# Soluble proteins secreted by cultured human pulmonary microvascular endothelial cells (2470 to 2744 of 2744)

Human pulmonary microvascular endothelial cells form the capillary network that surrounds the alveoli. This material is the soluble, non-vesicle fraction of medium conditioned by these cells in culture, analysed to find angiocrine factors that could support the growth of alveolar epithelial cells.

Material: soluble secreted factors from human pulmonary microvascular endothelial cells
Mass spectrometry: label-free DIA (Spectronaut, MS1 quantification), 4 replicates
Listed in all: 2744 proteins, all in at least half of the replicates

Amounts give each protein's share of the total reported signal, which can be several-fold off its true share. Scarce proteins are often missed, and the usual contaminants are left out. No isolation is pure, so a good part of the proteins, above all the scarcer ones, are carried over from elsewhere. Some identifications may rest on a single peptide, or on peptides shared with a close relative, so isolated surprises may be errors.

rank	gene	protein_name	amount (ppm)	found_in
2470	BYSL	Bystin	6.8	3/4
2471	VPS28	Vacuolar protein sorting-associated protein 28 homolog	6.8	4/4
2472	ANXA11	Annexin A11	6.7	2/4
2473	VWA1	von Willebrand factor A domain-containing protein 1	6.7	3/4
2474	CSGALNACT2	Chondroitin sulfate N-acetylgalactosaminyltransferase 2	6.7	3/4
2475	BAG1	BAG family molecular chaperone regulator 1	6.7	2/4
2476	RBMX	RNA-binding motif protein, X chromosome	6.7	3/4
2477	LBR	Delta(14)-sterol reductase LBR	6.7	2/4
2478	FAM171A1	Protein FAM171A1	6.7	2/4
2479	FKBP1A	Peptidyl-prolyl cis-trans isomerase FKBP1A	6.7	4/4
2480	DIAPH2	Protein diaphanous homolog 2	6.6	3/4
2481	SRRM1	Serine/arginine repetitive matrix protein 1	6.6	2/4
2482	SHOC2	Leucine-rich repeat protein SHOC-2	6.6	4/4
2483	RPF2	Ribosome production factor 2 homolog	6.6	2/4
2484	VPS25	Vacuolar protein-sorting-associated protein 25	6.5	2/4
2485	CDC16	Cell division cycle protein 16 homolog	6.5	3/4
2486	LLGL1	Lethal(2) giant larvae protein homolog 1	6.5	2/4
2487	PPIL3	Peptidyl-prolyl cis-trans isomerase-like 3	6.4	2/4
2488	THOC6	THO complex subunit 6	6.4	3/4
2489	H1-2	Histone H1.2	6.4	3/4
2490	POLA2	DNA polymerase alpha subunit B	6.4	3/4
2491	CHMP4A	Charged multivesicular body protein 4a	6.4	2/4
2492	OTUD6B	Deubiquitinase OTUD6B	6.3	2/4
2493	AKAP12	A-kinase anchor protein 12	6.3	2/4
2494	SGCE	Epsilon-sarcoglycan	6.3	4/4
2495	PPP4R2	Serine/threonine-protein phosphatase 4 regulatory subunit 2	6.3	3/4
2496	RAB27A	Ras-related protein Rab-27A	6.3	2/4
2497	RUFY1	RUN and FYVE domain-containing protein 1	6.2	2/4
2498	ANP32E	Acidic leucine-rich nuclear phosphoprotein 32 family member E	6.2	3/4
2499	CPNE2	Copine-2	6.2	2/4
2500	C1GALT1	Glycoprotein-N-acetylgalactosamine 3-beta-galactosyltransferase 1	6.2	2/4
2501	NEDD8	Ubiquitin-like protein NEDD8	6.2	3/4
2502	CEP55	Centrosomal protein of 55 kDa	6.1	4/4
2503	CLDND1	Claudin domain-containing protein 1	6.1	2/4
2504	EIF1AD	Probable RNA-binding protein EIF1AD	6.1	2/4
2505	TOR4A	Torsin-4A	6	2/4
2506	COMMD4	COMM domain-containing protein 4	6	3/4
2507	PRKAR1A	cAMP-dependent protein kinase type I-alpha regulatory subunit	6	2/4
2508	ZDHHC5	Palmitoyltransferase ZDHHC5	6	3/4
2509	EPB41L1	Band 4.1-like protein 1	5.9	2/4
2510	CHMP1A	Charged multivesicular body protein 1a	5.9	2/4
2511	MLEC	Malectin	5.9	2/4
2512	OPCML	Opioid-binding protein/cell adhesion molecule	5.9	2/4
2513	MEF2A/MEF2C/MEF2D	Myocyte-specific enhancer factor 2A	5.9	2/4
2514	MED23	Mediator of RNA polymerase II transcription subunit 23	5.9	4/4
2515	PTBP2	Polypyrimidine tract-binding protein 2	5.8	3/4
2516	UBXN1	UBX domain-containing protein 1	5.8	2/4
2517	TSPYL2	Testis-specific Y-encoded-like protein 2	5.7	4/4
2518	LOX	Protein-lysine 6-oxidase	5.7	3/4
2519	NUP155	Nuclear pore complex protein Nup155	5.6	3/4
2520	TGOLN2	Trans-Golgi network integral membrane protein 2	5.6	2/4
2521	SDSL	Serine dehydratase-like	5.6	2/4
2522	ADGRA3	Adhesion G protein-coupled receptor A3	5.5	3/4
2523	TBL3	Transducin beta-like protein 3	5.5	3/4
2524	TMEM30A	Cell cycle control protein 50A	5.5	2/4
2525	STAMBP	STAM-binding protein	5.4	3/4
2526	SH3BGRL	Adapter SH3BGRL	5.4	2/4
2527	RACGAP1	Rac GTPase-activating protein 1	5.4	3/4
2528	PAK1IP1	p21-activated protein kinase-interacting protein 1	5.3	2/4
2529	NUBP1	Cytosolic Fe-S cluster assembly factor NUBP1	5.3	4/4
2530	UTP15	U3 small nucleolar RNA-associated protein 15 homolog	5.3	3/4
2531	NEDD4L	E3 ubiquitin-protein ligase NEDD4-like	5.3	4/4
2532	NFKBIB	NF-kappa-B inhibitor beta	5.2	3/4
2533	AKR1C3	Aldo-keto reductase family 1 member C3	5.2	3/4
2534	NPM3	Nucleoplasmin-3	5.2	2/4
2535	TTC13	Tetratricopeptide repeat protein 13	5.2	3/4
2536	PAF1	RNA polymerase II-associated factor 1 homolog	5.2	2/4
2537	TMBIM1	Protein lifeguard 3	5.1	2/4
2538	CD58	Lymphocyte function-associated antigen 3	5.1	2/4
2539	NDUFS1	NADH-ubiquinone oxidoreductase 75 kDa subunit, mitochondrial	5	3/4
2540	ZNF722	Zinc finger protein 722	4.9	2/4
2541	MCM7	DNA replication licensing factor MCM7	4.9	4/4
2542	MYO1C	Unconventional myosin-Ic	4.8	2/4
2543	GNAI3	Guanine nucleotide-binding protein G(i) subunit alpha-3	4.8	2/4
2544	MANF	Mesencephalic astrocyte-derived neurotrophic factor	4.8	2/4
2545	SPRYD4	SPRY domain-containing protein 4	4.8	2/4
2546	SUPV3L1	ATP-dependent RNA helicase SUPV3L1, mitochondrial	4.8	3/4
2547	CAPN7	Calpain-7	4.8	3/4
2548	ASNS	Asparagine synthetase [glutamine-hydrolyzing]	4.7	4/4
2549	MID1	E3 ubiquitin-protein ligase Midline-1	4.7	2/4
2550	NR2C2AP	Nuclear receptor 2C2-associated protein	4.7	4/4
2551	EIF2B2	Translation initiation factor eIF2B subunit beta	4.7	3/4
2552	GNAI1	Guanine nucleotide-binding protein G(i) subunit alpha-1	4.5	2/4
2553	BAG5	BAG family molecular chaperone regulator 5	4.5	2/4
2554	FAM168A	Protein FAM168A	4.5	2/4
2555	TACO1	Translational activator of cytochrome c oxidase 1	4.4	2/4
2556	SARS2	Serine--tRNA ligase, mitochondrial	4.4	3/4
2557	PRNP	Major prion protein	4.4	4/4
2558	KRT8	Keratin, type II cytoskeletal 8	4.4	2/4
2559	PPP2R5D	Serine/threonine-protein phosphatase 2A 56 kDa regulatory subunit delta isoform	4.4	3/4
2560	NMD3	60S ribosomal export protein NMD3	4.3	3/4
2561	CYB5R3	NADH-cytochrome b5 reductase 3	4.3	3/4
2562	SRSF11	Serine/arginine-rich splicing factor 11	4.3	3/4
2563	SRP54	Signal recognition particle subunit SRP54	4.2	2/4
2564	GRWD1	Glutamate-rich WD repeat-containing protein 1	4.2	2/4
2565	YARS2	Tyrosine--tRNA ligase, mitochondrial	4.2	3/4
2566	DDAH2	Putative hydrolase DDAH2	4.2	3/4
2567	AGA	N(4)-(beta-N-acetylglucosaminyl)-L-asparaginase	4.2	3/4
2568	SDF2L1	Stromal cell-derived factor 2-like protein 1	4.2	3/4
2569	DCAF1	DDB1- and CUL4-associated factor 1	4.1	2/4
2570	TXNRD2	Thioredoxin reductase 2, mitochondrial	4.1	2/4
2571	QTRT2	Queuine tRNA-ribosyltransferase accessory subunit 2	4	2/4
2572	OSBPL8	Oxysterol-binding protein-related protein 8	4	3/4
2573	S100B	Protein S100-B	4	2/4
2574	IVD	Isovaleryl-CoA dehydrogenase, mitochondrial	4	2/4
2575	POGLUT3	Protein O-glucosyltransferase 3	3.8	2/4
2576	ADAM15	Disintegrin and metalloproteinase domain-containing protein 15	3.8	4/4
2577	PRIM1	DNA primase small subunit	3.8	2/4
2578	PCK2	Phosphoenolpyruvate carboxykinase [GTP], mitochondrial	3.8	3/4
2579	DDX19A/DDX19B	ATP-dependent RNA helicase DDX19A	3.8	3/4
2580	B3GALT1	Beta-1,3-galactosyltransferase 1	3.8	2/4
2581	ADI1	Acireductone dioxygenase	3.7	2/4
2582	GLDC	Glycine dehydrogenase (decarboxylating), mitochondrial	3.7	3/4
2583	RPL13A	Large ribosomal subunit protein uL13	3.7	2/4
2584	S100A8	Protein S100-A8	3.7	3/4
2585	ACP7	Acid phosphatase type 7	3.7	2/4
2586	OGT	UDP-N-acetylglucosamine--peptide N-acetylglucosaminyltransferase 110 kDa subunit	3.6	2/4
2587	MAOB	Amine oxidase [flavin-containing] B	3.6	2/4
2588	SMARCA2	SWI/SNF-related matrix-associated actin-dependent regulator of chromatin subfamily A member 2	3.5	3/4
2589	LIG1	DNA ligase 1	3.5	3/4
2590	XRN1	5'-3' exoribonuclease 1	3.5	2/4
2591	GFM1	Elongation factor G, mitochondrial	3.5	3/4
2592	RRP12	RRP12-like protein	3.5	2/4
2593	IWS1	Protein IWS1 homolog	3.4	3/4
2594	PAPSS2	Bifunctional 3'-phosphoadenosine 5'-phosphosulfate synthase 2	3.4	3/4
2595	PODXL	Podocalyxin	3.4	3/4
2596	VSNL1	Visinin-like protein 1	3.4	2/4
2597	PRPF3	U4/U6 small nuclear ribonucleoprotein Prp3	3.3	2/4
2598	PPP1R14A	Protein phosphatase 1 regulatory subunit 14A	3.3	2/4
2599	DLG2	Disks large homolog 2	3.3	2/4
2600	EMG1	Ribosomal RNA small subunit methyltransferase NEP1	3.3	2/4
2601	DBNL	Drebrin-like protein	3.3	2/4
2602	RAB6C	Ras-related protein Rab-6C	3.3	3/4
2603	PRRT2	Proline-rich transmembrane protein 2	3.3	2/4
2604	PHF3	PHD finger protein 3	3.2	3/4
2605	SERINC1	Serine incorporator 1	3.2	2/4
2606	CD82	CD82 antigen	3.1	3/4
2607	GLYR1	Cytokine-like nuclear factor N-PAC	3.1	2/4
2608	NCAPG	Condensin complex subunit 3	3.1	2/4
2609	CIAO2A	Cytosolic iron-sulfur assembly component 2A	3.1	3/4
2610	SEC24B	Protein transport protein Sec24B	3.1	2/4
2611	DERA	Deoxyribose-phosphate aldolase	3.1	2/4
2612	NAPB	Beta-soluble NSF attachment protein	3.1	2/4
2613	PAWR	PRKC apoptosis WT1 regulator protein	3.1	2/4
2614	PUM3	Pumilio homolog 3	3.1	2/4
2615	MIX23	Protein MIX23	3.1	2/4
2616	TMEM106B	Transmembrane protein 106B	3.1	2/4
2617	NOC2L	Nucleolar complex protein 2 homolog	3	2/4
2618	CTNND1	Catenin delta-1	3	2/4
2619	LRPAP1	Alpha-2-macroglobulin receptor-associated protein	2.9	2/4
2620	UGDH	UDP-glucose 6-dehydrogenase	2.9	2/4
2621	CHSY1	Chondroitin sulfate synthase 1	2.9	4/4
2622	DDX27	Probable ATP-dependent RNA helicase DDX27	2.9	2/4
2623	UPF3B	Regulator of nonsense transcripts 3B	2.9	2/4
2624	LARS2	Leucine--tRNA ligase, mitochondrial	2.9	2/4
2625	ACOT2/ACOT1	Acyl-coenzyme A thioesterase 2, mitochondrial	2.9	3/4
2626	CPSF3	Cleavage and polyadenylation specificity factor subunit 3	2.9	4/4
2627	RBM17	Splicing factor 45	2.8	2/4
2628	MMAB	Corrinoid adenosyltransferase MMAB	2.8	2/4
2629	UTP18	U3 small nucleolar RNA-associated protein 18 homolog	2.8	2/4
2630	CDC73	Parafibromin	2.7	2/4
2631	PIK3CA	Phosphatidylinositol 4,5-bisphosphate 3-kinase catalytic subunit alpha isoform	2.7	2/4
2632	UBQLN2	Ubiquilin-2	2.7	2/4
2633	SEC22B	Vesicle-trafficking protein SEC22b	2.7	3/4
2634	RTN1	Reticulon-1	2.7	2/4
2635	CLMP	CXADR-like membrane protein	2.6	2/4
2636	MON2	Protein MON2 homolog	2.6	2/4
2637	RRP15	RRP15-like protein	2.6	2/4
2638	CHUK	Inhibitor of nuclear factor kappa-B kinase subunit alpha	2.5	3/4
2639	IREB2	Iron-responsive element-binding protein 2	2.5	3/4
2640	ACOX1	Peroxisomal acyl-coenzyme A oxidase 1	2.5	2/4
2641	RNF123	E3 ubiquitin-protein ligase RNF123	2.5	2/4
2642	ZW10	Centromere/kinetochore protein zw10 homolog	2.5	2/4
2643	RSPRY1	RING finger and SPRY domain-containing protein 1	2.5	2/4
2644	POLDIP2	Polymerase delta-interacting protein 2	2.5	2/4
2645	UMPS	Uridine 5'-monophosphate synthase	2.5	2/4
2646	CD274	Programmed cell death 1 ligand 1	2.4	2/4
2647	SACM1L	Phosphatidylinositol-3-phosphatase SAC1	2.4	2/4
2648	KYNU	Kynureninase	2.4	2/4
2649	PTTG1IP	Pituitary tumor-transforming gene 1 protein-interacting protein	2.4	2/4
2650	RPS23	Small ribosomal subunit protein uS12	2.3	2/4
2651	YBX3	Y-box-binding protein 3	2.2	3/4
2652	NUP54	Nucleoporin p54	2.2	3/4
2653	CAST	Calpastatin	2.2	2/4
2654	NUP160	Nuclear pore complex protein Nup160	2.1	3/4
2655	AFDN	Afadin	2.1	2/4
2656	THOC5	THO complex subunit 5	2.1	3/4
2657	EPHX1	Epoxide hydrolase 1	2.1	2/4
2658	VPS51	Vacuolar protein sorting-associated protein 51 homolog	2.1	2/4
2659	MRGBP	MRG/MORF4L-binding protein	2	2/4
2660	CSNK1G2/CSNK1G3	Casein kinase I isoform gamma-2	2	2/4
2661	POLR3D	DNA-directed RNA polymerase III subunit RPC4	2	2/4
2662	NOMO3/NOMO2	BOS complex subunit NOMO3	2	3/4
2663	ZFP91	E3 ubiquitin-protein ligase ZFP91	2	2/4
2664	VPS18	Vacuolar protein sorting-associated protein 18 homolog	2	3/4
2665	UBAP2L	Ubiquitin-associated protein 2-like	1.9	3/4
2666	ATXN2L	Ataxin-2-like protein	1.9	2/4
2667	HEATR1	HEAT repeat-containing protein 1	1.9	2/4
2668	SUCLG2	Succinate--CoA ligase [GDP-forming] subunit beta, mitochondrial	1.9	2/4
2669	PI4K2A	Phosphatidylinositol 4-kinase type 2-alpha	1.9	2/4
2670	TOR1A	Torsin-1A	1.9	2/4
2671	NCAPD2	Condensin complex subunit 1	1.8	3/4
2672	ATP2B4	Plasma membrane calcium-transporting ATPase 4	1.8	3/4
2673	ALKBH2	DNA oxidative demethylase ALKBH2	1.8	2/4
2674	TSPAN9	Tetraspanin-9	1.8	2/4
2675	PC	Pyruvate carboxylase, mitochondrial	1.8	2/4
2676	GSK3A	Glycogen synthase kinase-3 alpha	1.8	3/4
2677	WDR75	WD repeat-containing protein 75	1.8	2/4
2678	MAP1S	Microtubule-associated protein 1S	1.7	2/4
2679	ARL6IP5	PRA1 family protein 3	1.7	2/4
2680	CYB5B	Cytochrome b5 type B	1.7	2/4
2681	SCAMP1	Secretory carrier-associated membrane protein 1	1.6	2/4
2682	PPT2	Lysosomal thioesterase PPT2	1.6	2/4
2683	DAXX	Death domain-associated protein 6	1.5	2/4
2684	CC2D1B	Coiled-coil and C2 domain-containing protein 1B	1.5	3/4
2685	DHRS4	Dehydrogenase/reductase SDR family member 4	1.5	2/4
2686	PCNP	PEST proteolytic signal-containing nuclear protein	1.4	2/4
2687	FUT11	GDP-fucose protein O-fucosyltransferase 4	1.4	2/4
2688	OLFM1	Noelin	1.4	2/4
2689	CMSS1	Protein CMSS1	1.3	2/4
2690	RFC4	Replication factor C subunit 4	1.3	3/4
2691	SP3	Transcription factor Sp3	1.3	2/4
2692	BAG3	BAG family molecular chaperone regulator 3	1.3	2/4
2693	NOLC1	Nucleolar and coiled-body phosphoprotein 1	1.2	3/4
2694	NCEH1	Neutral cholesterol ester hydrolase 1	1.2	2/4
2695	LAMA2	Laminin subunit alpha-2	1.2	4/4
2696	RAB1A	Ras-related protein Rab-1A	1.1	2/4
2697	PALS2	Protein PALS2	1.1	2/4
2698	DNAJC13	DnaJ homolog subfamily C member 13	1.1	2/4
2699	ABI2	Abl interactor 2	1	3/4
2700	PPP1R14B	Protein phosphatase 1 regulatory subunit 14B	1	2/4
2701	UFL1	E3 UFM1-protein ligase 1	1	2/4
2702	EMP3	Epithelial membrane protein 3	1	2/4
2703	SLC7A2	Cationic amino acid transporter 2	0.95	2/4
2704	NIFK	MKI67 FHA domain-interacting nucleolar phosphoprotein	0.95	2/4
2705	NUP133	Nuclear pore complex protein Nup133	0.94	2/4
2706	ANAPC4	Anaphase-promoting complex subunit 4	0.94	2/4
2707	RBM4	RNA-binding protein 4	0.93	2/4
2708	EVA1B	Protein eva-1 homolog B	0.92	2/4
2709	ADAR	Double-stranded RNA-specific adenosine deaminase	0.87	2/4
2710	EIF2B5	Translation initiation factor eIF2B subunit epsilon	0.85	2/4
2711	DIMT1	Dimethyladenosine transferase	0.78	2/4
2712	NUP153	Nuclear pore complex protein Nup153	0.75	2/4
2713	UBAC1	Ubiquitin-associated domain-containing protein 1	0.74	3/4
2714	RFTN1	Raftlin	0.73	2/4
2715	DNAJC2	DnaJ homolog subfamily C member 2	0.69	2/4
2716	KNTC1	Kinetochore-associated protein 1	0.64	2/4
2717	TNFRSF10D	Tumor necrosis factor receptor superfamily member 10D	0.63	2/4
2718	FZD2	Frizzled-2	0.59	3/4
2719	POMK	Protein O-mannose kinase	0.52	3/4
2720	ATP8B1	Phospholipid-transporting ATPase IC	0.5	2/4
2721	SFN	14-3-3 protein sigma	0.49	2/4
2722	IMP3	U3 small nucleolar ribonucleoprotein protein IMP3	0.47	2/4
2723	CPED1	Cadherin-like and PC-esterase domain-containing protein 1	0.47	2/4
2724	DNAJC8	DnaJ homolog subfamily C member 8	0.47	3/4
2725	SART1	U4/U6.U5 tri-snRNP-associated protein 1	0.42	2/4
2726	PDS5A	Sister chromatid cohesion protein PDS5 homolog A	0.41	2/4
2727	ANKRD17	Ankyrin repeat domain-containing protein 17	0.37	2/4
2728	PDAP1	28 kDa heat- and acid-stable phosphoprotein	0.33	3/4
2729	SDCBP2	Syntenin-2	0.32	2/4
2730	SQSTM1	Sequestosome-1	0.31	2/4
2731	BCAP31	B-cell receptor-associated protein 31	0.3	2/4
2732	ABCF3	ATP-binding cassette sub-family F member 3	0.23	3/4
2733	HMGA2	High mobility group protein HMGI-C	0.19	2/4
2734	CDC42BPB	Serine/threonine-protein kinase MRCK beta	0.19	2/4
2735	RPS28	Small ribosomal subunit protein eS28	0.15	2/4
2736	SLC4A7	Sodium bicarbonate cotransporter 3	0.14	2/4
2737	SRSF8	Serine/arginine-rich splicing factor 8	0.12	2/4
2738	MVB12A	Multivesicular body subunit 12A	0.12	2/4
2739	LACTB2	Endoribonuclease LACTB2	0.11	3/4
2740	CUL4A	Cullin-4A	0.08	2/4
2741	TTC17	Tetratricopeptide repeat protein 17	0.05	2/4
2742	RANBP2	E3 SUMO-protein ligase RanBP2	0.0026	2/4
2743	FTSJ3	pre-rRNA 2'-O-ribose RNA methyltransferase FTSJ3	0.00075	2/4
2744	AGO1	Protein argonaute-1	0.00072	2/4